# Latent transforming growth factor beta binding protein 3 (LTBP3), Bos taurus

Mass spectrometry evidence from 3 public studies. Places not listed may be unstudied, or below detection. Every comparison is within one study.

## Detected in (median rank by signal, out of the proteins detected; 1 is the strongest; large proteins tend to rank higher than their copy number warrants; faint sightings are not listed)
• testis — no. 1300 of 4400 (1 study)

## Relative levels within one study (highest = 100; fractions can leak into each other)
• ovarian cortex decellularized extracellular matrix 100, ovarian medulla decellularized extracellular matrix 56

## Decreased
• TNFα/IL-6/sIL-6R cytokines vs untreated, in culture medium of knee articular cartilage explants from 1-2-week-old calves: 14× (n=3)
• injury plus cytokines vs untreated, in culture medium of knee articular cartilage explants from 1-2-week-old calves: 2.8× (n=3)
• dexamethasone vs untreated, in culture medium of knee articular cartilage explants from 1-2-week-old calves: 5.2× (n=3)